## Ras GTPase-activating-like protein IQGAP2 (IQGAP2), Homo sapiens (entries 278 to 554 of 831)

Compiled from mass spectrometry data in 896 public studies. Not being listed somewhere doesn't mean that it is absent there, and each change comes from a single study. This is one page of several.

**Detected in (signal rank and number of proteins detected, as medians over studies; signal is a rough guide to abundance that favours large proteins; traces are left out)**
- A549 cells (Homo sapiens with Influenza A virus) | #1800 of 7100 (4 studies, 1200 to 2500)
- H1792 cells | #1200 of 2900 (1 study)
- dermis | #1100 of 2500 (2 studies, 970 to 1200)
- nasal epithelium ALI culture | #1400 of 4300 (1 study)
- K562 cells | #1700 of 6000 (22 studies, middle half 1300 to 2200)
- MV4-11 cells | #1800 of 6300 (6 studies, 730 to 2000)
- UPMM3 cells | #1300 of 3200 (1 study)
- iPSC-derived astrocytes | #1700 of 6100 (2 studies, 1200 to 2300)
- thyroid gland | #1400 of 4100 (2 studies, 850 to 2000)
- KM12C cells | #1800 of 6800 (1 study)
- ChiPS4 cells | #1400 of 3900 (1 study)
- RC-K8 cells | #2000 of 7800 (1 study)
- 2102Ep cells | #1300 of 3200 (1 study)
- cardiac microtissues | #1200 of 2800 (1 study)
- colon organoids | #1300 of 3300 (3 studies, 610 to 4700)
- nasal epithelium ALI culture (Homo sapiens with Severe acute respiratory syndrome coronavirus 2) | #1500 of 4300 (1 study)
- subcutaneous adipose tissue | #1400 of 3900 (3 studies, 1200 to 1900)
- VL-17A cells | #1800 of 6100 (1 study)
- blastocyst | #1800 of 5800 (1 study)
- iPSC-derived cardioids | #1600 of 4600 (1 study)
- H460 cells | #1900 of 6500 (1 study)
- HT-29 cells | #2100 of 8000 (4 studies, 1700 to 2900)
- air-liquid interface bronchial epithelial cultures (Homo sapiens with Rhinovirus C) | #1000 of 1900 (1 study)
- Huh-7 Lunet cells | #1200 of 2700 (1 study)
- high-grade glioma | #1100 of 2300 (1 study)
- THP-1 cells (Homo sapiens with Mycobacterium marinum) | #1300 of 3100 (1 study)
- transplanted colon organoids | #1600 of 4700 (1 study)
- Ishikawa cells | #2000 of 6800 (1 study)
- lentoid bodies | #2200 of 8700 (1 study)
- iPSC-derived astrocytes (Homo sapiens with JC polyomavirus) | #2100 of 7600 (1 study)
- skull bone marrow | #1600 of 4300 (1 study)
- trophoblast stem cells | #1800 of 5200 (2 studies, 1700 to 1800)
- AMO-1 cells | #1500 of 3900 (2 studies, 1400 to 1700)
- visceral adipose tissue | #1200 of 2400 (2 studies, 1100 to 1300)
- HEK293 cells | #2000 of 6900 (35 studies, middle half 1600 to 3000)
- telencephalic organoids | #1900 of 5900 (1 study)
- prostate cancer cells | #2300 of 8400 (2 studies, 1600 to 3000)
- pancreatic β-like cell spheroids | #1200 of 2400 (1 study)
- MOLM-13 cells | #1900 of 5800 (3 studies, 1200 to 2300)
- THP-1 cells (Homo sapiens with Semliki Forest virus) | #1800 of 4900 (1 study)
- coronary artery smooth muscle cells | #1500 of 3400 (1 study)
- perirhinal cortex | #1800 of 4900 (1 study)
- SK-MEL-28 cells | #2600 of 11000 (1 study)
- melanoma | #2200 of 7300 (3 studies, 580 to 3700)
- blood outgrowth endothelial cells | #2300 of 8300 (1 study)
- skin | #1500 of 3600 (8 studies, middle half 670 to 1700)
- HAP1 cells | #2100 of 7000 (12 studies, middle half 1100 to 2800)
- THP-1 cells | #1800 of 5100 (13 studies, middle half 1400 to 2400)
- lung microvascular endothelial cells | #1700 of 4600 (1 study)
- LM2 cells | #2200 of 7400 (1 study)
- fibroblastic foci | #1200 of 2000 (2 studies, 530 to 1800)
- tumor interstitial fluid | #1200 of 2200 (1 study)
- umbilical cord blood | #1200 of 2200 (1 study)
- kidney endothelial cells | #2400 of 8500 (1 study)
- kidney organoids | #1600 of 3800 (2 studies, 970 to 2300)
- lymph node perfusate | #1000 of 1500 (1 study)
- SK-OV-3 cells | #1800 of 4800 (1 study)
- SNU-423 cells | #2100 of 6600 (1 study)
- 2-cell embryo | #2100 of 6100 (1 study)
- intestine | #1300 of 2400 (2 studies, 1100 to 1500)
- trophectoderm-like cells | #2500 of 8600 (1 study)
- podocytes | #1400 of 2900 (1 study)
- differentiated neurons | #1500 of 3200 (1 study)
- hippocampal graft (Homo sapiens with Mus musculus) | #2300 of 7600 (1 study)
- ES-2 cells | #1900 of 4800 (1 study)
- ovarian carcinoma | #1800 of 4400 (1 study)
- Kasumi-1 cells | #1700 of 4200 (3 studies, 1300 to 2000)
- temporal artery | #1700 of 4200 (1 study)
- brain endothelial cells | #2500 of 8500 (1 study)
- neural stem cells | #2500 of 8400 (2 studies, 2200 to 2700)
- lung | #1700 of 4000 (8 studies, middle half 1200 to 1800)
- cerebral organoids | #2100 of 6100 (7 studies, 940 to 2600)
- cancer-associated fibroblasts | #2200 of 6400 (1 study)
- MEG-01 cells | #2300 of 7300 (2 studies, 2100 to 2600)
- OCI-AML3 cells | #1800 of 4300 (3 studies, 1700 to 2600)
- patient-derived glioblastoma cells | #1800 of 4100 (1 study)
- iPSC-derived cardiomyocytes | #2600 of 8600 (2 studies, 1900 to 3200)
- JHOC-5 cells | #2000 of 5100 (1 study)
- MKN45 cells | #1400 of 2400 (1 study)
- ventricular zone | #1400 of 2600 (1 study)
- iPS cells | #1700 of 3800 (4 studies, 1500 to 2200)
- prostate tumor orthograft (Homo sapiens with Mus musculus) | #1500 of 3000 (1 study)
- KURAMOCHI cells | #2000 of 5100 (1 study)
- aortic smooth muscle cells | #2100 of 5300 (1 study)
- induced neurons | #2500 of 7600 (3 studies, 1700 to 2500)
- meninges | #1600 of 3100 (1 study)
- A549 cells | #2300 of 6500 (21 studies, middle half 1600 to 3300)
- tonsil | #1700 of 3600 (2 studies, 1200 to 2200)
- Expi293F cells | #1700 of 3400 (1 study)
- WM239A cells | #2500 of 7200 (1 study)
- medulloblastoma | #2500 of 7700 (2 studies, 2000 to 3000)
- right atrial appendage | #1800 of 3900 (1 study)
- iPSC-derived midbrain progenitor cells | #2400 of 6700 (1 study)
- A375 cells | #2100 of 5000 (4 studies, 1900 to 3200)
- Ramos cells | #2400 of 6600 (3 studies, 1400 to 3100)
- C1R cells | #1400 of 2200 (1 study)
- neural progenitor cells | #2500 of 7300 (3 studies, 2200 to 2800)
- ovary | #1800 of 3600 (2 studies, 1300 to 2300)
- skeletal muscle fibers | #1500 of 2400 (1 study)
- heart left ventricle | #2200 of 5500 (3 studies, 970 to 2500)
- epithelium overlying fibroblastic foci | #1500 of 2500 (1 study)
- HEK293T cells | #2300 of 5700 (32 studies, middle half 1600 to 2700)
- Calu-3 cells (Homo sapiens with Severe acute respiratory syndrome coronavirus 2) | #2600 of 7500 (2 studies, 1300 to 3900)
- Flp-In 293 cells | #2700 of 7700 (1 study)
- foreskin fibroblasts | #2200 of 5100 (2 studies, 1200 to 3200)
- THP-1 macrophages | #2200 of 4900 (7 studies, 360 to 2700)
- A549-hACE2 cells | #2500 of 6700 (1 study)
- Huh7 xenograft tumor (Homo sapiens with Mus musculus) | #2100 of 4400 (1 study)
- iPSC-derived cardiomyocyte differentiation culture | #2100 of 4400 (1 study)
- MDA-MB-231 cells | #2500 of 6400 (5 studies, 1500 to 6700)
- Calu-3 cells | #2700 of 7400 (2 studies, 1500 to 3900)
- HEL92.1.7 cells | #2400 of 5800 (1 study)
- pluripotent stem cells | #2400 of 5600 (1 study)
- mesenchymal stem cells | #2600 of 6900 (2 studies, 2100 to 3100)
- mitral valve | #1700 of 3000 (1 study)
- A549 cells (Homo sapiens with Influenza B virus) | #2300 of 5300 (1 study)
- teratoma | #1900 of 3400 (1 study)
- H1299 cells | #2400 of 5700 (2 studies, 2200 to 2700)
- urinary bladder | #2200 of 4600 (1 study)
- H1944 cells | #1700 of 2700 (1 study)
- A549-hACE2 cells (Homo sapiens with Severe acute respiratory syndrome coronavirus 2) | #2700 of 6700 (1 study)
- IGROV1 cells | #2400 of 5200 (1 study)
- lung endothelial cells | #3000 of 8500 (1 study)
- PC-3 cells | #2400 of 5400 (2 studies, 1700 to 3200)
- AGS cells | #2400 of 5300 (3 studies, 2000 to 3500)
- tumor pericytes | #2500 of 5600 (1 study)
- H226 cells | #1900 of 3100 (1 study)
- left atrium | #2400 of 5300 (1 study)
- thymus | #1900 of 3100 (1 study)
- skeletal muscle | #2400 of 5100 (1 study)
- medulloblastoma tumor | #3100 of 8300 (1 study)
- GAMG cells | #2800 of 6600 (1 study)
- HD-MB03 cells | #2200 of 4300 (2 studies, 1900 to 2600)
- SW480 and SW620 cells | #2100 of 3700 (1 study)
- anus | #1800 of 2600 (1 study)
- BLM cells | #3100 of 7700 (1 study)
- MelJuso cells | #2100 of 3400 (1 study)
- spleen | #2000 of 3200 (1 study)
- diffuse intrinsic pontine glioma cells | #2100 of 3300 (1 study)
- lymphoma cell lines | #3400 of 9100 (1 study)
- neuroepithelial stem cells | #2100 of 3200 (1 study)
- HEK293 Flp-In cells | #3400 of 8400 (1 study)
- SH-SY5Y cells | #3200 of 7500 (9 studies, middle half 1200 to 4000)
- liver endothelial cells | #3400 of 8400 (1 study)
- SK-N-BE(2) cells | #3000 of 6800 (2 studies, 1300 to 4800)
- myocardium | #2900 of 6000 (1 study)
- frontal lobe | #2000 of 2900 (1 study)
- glioblastoma cells | #3100 of 7200 (3 studies, 2000 to 4600)
- HCT116 cells | #3200 of 7300 (8 studies, middle half 2800 to 4100)
- glioma stem cells | #3100 of 7000 (3 studies, 2200 to 3300)
- endometrium | #2300 of 4000 (1 study)
- BeWo b30 cells | #2400 of 4000 (1 study)
- LNCaP AI cells | #3100 of 6700 (1 study)
- right atrium | #2800 of 5200 (2 studies, 2700 to 2800)
- NCI-H2030 cells | #3000 of 6200 (1 study)
- A549-ACE2 cells | #2900 of 5700 (3 studies, 590 to 3500)
- Mast97 cells | #3600 of 8700 (1 study)
- femoral artery | #2300 of 3600 (1 study)
- A549-ACE2 cells (Homo sapiens with Severe acute respiratory syndrome coronavirus 2) | #2900 of 5700 (3 studies, 600 to 3500)
- iPSC-derived neurons | #3300 of 7500 (4 studies, 1600 to 5200)
- A431 cells | #3500 of 7900 (1 study)
- H9 embryonic stem cells | #2700 of 4600 (1 study)
- hCMEC/D3 cells | #2900 of 5500 (2 studies, 1500 to 4400)
- NIH:OVCAR-3 cells | #2800 of 4900 (1 study)
- DAOY cells | #3100 of 5900 (2 studies, 2600 to 3500)
- cultured breast cell line | #3300 of 6900 (1 study)
- head and neck squamous cell carcinoma tumor | #3800 of 9200 (1 study)
- 1321N1 cells | #4200 of 11000 (1 study)
- osteoblasts | #3400 of 7100 (1 study)
- cancer cell lines | #3400 of 6900 (2 studies, 2700 to 4000)
- NLF cells | #2400 of 3600 (1 study)
- aortic endothelial cells | #3800 of 8600 (1 study)
- mammary epithelial and breast cancer cell lines | #2700 of 4300 (1 study)
- brain organoids (Homo sapiens with Oropouche virus) | #3100 of 5200 (1 study)
- SUM159PT cells | #3200 of 5500 (1 study)
- QBI-293 cells | #3600 of 7000 (1 study)
- bone marrow mesenchymal stem cells | #3600 of 7100 (1 study)
- BT-474 cells | #3400 of 6100 (3 studies, 2100 to 3600)
- iPSC-derived myoblasts | #3300 of 5700 (1 study)
- SW620 cells | #3900 of 7900 (1 study)
- double-positive cells | #3300 of 5800 (1 study)
- HEK293T cells (Homo sapiens with Severe acute respiratory syndrome coronavirus 2) | #3200 of 5200 (1 study)
- giant cell tumor of bone cells | #3700 of 7000 (1 study)
- WaGa cells (Homo sapiens with Merkel cell polyomavirus) | #2900 of 4200 (1 study)
- GP2d cells | #3500 of 6200 (1 study)
- A549-ACE2 cells (Homo sapiens with Severe acute respiratory syndrome-related coronavirus) | #3400 of 5700 (1 study)
- MCF-7 cells | #3200 of 4900 (6 studies, 660 to 5300)
- dermal fibroblasts | #3400 of 5700 (2 studies, 960 to 5900)
- choroid plexus organoids | #3600 of 6300 (1 study)
- brain | #3500 of 5700 (2 studies, 3300 to 3700)
- KYSE-270 cells | #4200 of 8300 (1 study)
- SU.86.86 cells | #4100 of 7900 (1 study)
- stem cell-derived islets | #3200 of 4700 (1 study)
- pericytes | #3800 of 6500 (1 study)
- HT-1080 cells | #3900 of 6600 (2 studies, 2800 to 4900)
- LM3 cells | #3500 of 5300 (1 study)
- DU145 cells | #3800 of 6000 (1 study)
- Merkel cell carcinoma xenograft tumor (Homo sapiens with Mus musculus) | #5000 of 11000 (1 study)
- left ventricle | #3700 of 5600 (4 studies, 1400 to 4600)
- cardiac endothelial cells | #4500 of 8400 (1 study)
- neurons | #3900 of 5800 (1 study)
- HCCLM3 cells | #4000 of 5800 (1 study)
- OCI-Ly1 cells | #4700 of 7900 (1 study)
- TIG-3 cells | #4300 of 6700 (1 study)
- pericytes (Homo sapiens with Human immunodeficiency virus 1 with Severe acute respiratory syndrome coronavirus 2) | #4300 of 6500 (1 study)
- SK-MEL-147 cells | #4800 of 8000 (1 study)
- TT cells | #4800 of 8100 (1 study)
- 22Rv1 cells | #4500 of 7000 (2 studies, 4500 to 4600)
- MAST109 cells | #5200 of 8700 (1 study)
- HUVEC | #5400 of 8900 (2 studies, 4500 to 6300)
- KCNR cells | #5400 of 8700 (1 study)
- HFFF-TERT fibroblasts (Homo sapiens with Human betaherpesvirus 5) | #5200 of 7800 (1 study)
- MDA-MB-468 cells | #6400 of 11000 (1 study)
- PANC-1 cells | #5800 of 8500 (2 studies, 5700 to 5900)
- PSN1 cells | #6200 of 8900 (1 study)

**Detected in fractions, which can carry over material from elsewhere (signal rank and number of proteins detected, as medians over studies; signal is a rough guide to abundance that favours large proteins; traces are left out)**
- retinal pigment epithelium, mitochondria-enriched fraction | #35 of 4100 (1 study)
- primary NK cells, extracellular vesicles | #34 of 1700 (1 study)
- liver, low-speed pellet | #130 of 3600 (1 study)
- IMR-90 cells, insoluble fraction | #210 of 7300 (1 study)
- Jurkat cells, extracellular vesicles | #160 of 4100 (2 studies, 110 to 220)
- Caco-2 cells, membranes | #140 of 2600 (1 study)
- plasma cells, cell surface | #170 of 3500 (1 study)
- liver, microsomes | #180 of 3800 (1 study)
- placenta, extracellular matrix | #99 of 1100 (1 study)
- Huh7 cells, cytoplasm | #240 of 5700 (1 study)
- CD4+ T cells, extracellular vesicles | #120 of 1000 (1 study)
- COLO 205 cells, extracellular vesicles | #180 of 2100 (1 study)
- regulatory T cells, extracellular vesicles | #110 of 840 (1 study)
- platelets, secretome | #180 of 1900 (1 study)
- CD8+ T cells, extracellular vesicles | #110 of 580 (1 study)
- Caco-2 cells, extracellular vesicles | #190 of 1700 (1 study)
- SW480 cells, extracellular vesicles | #190 of 1600 (2 studies, 130 to 250)
- fetal cortex cerebroids, soluble ECM fraction | #280 of 2800 (1 study)
- HepG2 cells, mitochondria | #210 of 1700 (1 study)
- liver, RIPA-insoluble fraction | #210 of 1600 (1 study)
- stomach, ultrafiltrate below 10 kDa | #230 of 1700 (1 study)
- IMR-90 cells, soluble fraction | #470 of 7100 (1 study)
- hemodialysis filter membrane eluate, eluate | #190 of 1000 (1 study)
- natural killer cells, extracellular vesicles | #160 of 700 (1 study)
- gastric mucus, mucus | #180 of 970 (1 study)
- Huh7 cells, nucleus | #400 of 4200 (1 study)
- blood plasma, extracellular vesicles | #310 of 2500 (3 studies, 130 to 540)
- monocyte-derived macrophages, culture medium | #190 of 930 (1 study)
- MIHA cells, extracellular vesicles | #260 of 1800 (1 study)
- neutrophils, cytosol | #270 of 1500 (1 study)
- glioblastoma cells, mitochondria-associated membranes | #600 of 7500 (1 study)
- HT-29 cells, extracellular vesicles | #340 of 2300 (1 study)
- KE-37 cells, centrosomes | #410 of 3000 (1 study)
- PLB-985 cells, extracellular vesicles | #310 of 1500 (1 study)
- KG-1a cells, SMA-resistant membranes | #430 of 2700 (1 study)
- monocyte-derived macrophages, cell surface | #260 of 890 (1 study)
- HEK293 cells, mitochondria | #520 of 3400 (3 studies, 460 to 1200)
- blood plasma, depleted of abundant proteins | #420 of 2200 (3 studies, 200 to 430)
- K562 cells, extracellular vesicles | #310 of 1200 (1 study)
- PLB-985 cells, extracellular vesicles (Homo sapiens with Aspergillus fumigatus) | #350 of 1500 (1 study)
- HEK293 cells, soluble fraction | #600 of 4300 (1 study)
- bronchial epithelial cells, mucus | #580 of 4000 (1 study)
- RPMI 8226 cells, cell surface | #510 of 2900 (2 studies, 460 to 560)
- appendix, lysosome-enriched fraction | #440 of 2100 (1 study)
- circulating angiogenic cells, culture medium | #320 of 1100 (1 study)
- nasal epithelial cells, mucus | #620 of 4000 (1 study)
- glomerulus, cellular fraction | #480 of 2300 (1 study)
- naive pluripotent stem cells, chromatin | #750 of 5600 (1 study)
- virions (Zaire ebolavirus with Homo sapiens) | #580 of 3300 (1 study)
- MOLM-13 cells, mitochondria | #480 of 2100 (1 study)
- NCCIT cells, membranes | #630 of 3400 (1 study)
- AMO-1 cells, cell surface | #630 of 3300 (3 studies, 560 to 810)
- HEK293T cells, FUS droplets | #540 of 2400 (1 study)
- fetal cortex cerebroids, insoluble extracellular matrix fraction | #560 of 2500 (1 study)
- breast adipose tissue, extracellular vesicles | #540 of 2300 (1 study)
- KBM-7 cells, chromatin | #680 of 3200 (1 study)
- MCF-12F cells, mitochondria | #560 of 2100 (1 study)
- P493-6 cells, membranes | #650 of 2700 (1 study)
- MOLM-14 cells, extracellular vesicles | #690 of 2800 (1 study)
- liver, RIPA-soluble fraction | #640 of 2200 (1 study)
- MM.1S cells, cell surface | #770 of 2900 (1 study)
- SK-N-AS cells, plasma membrane | #1100 of 4400 (1 study)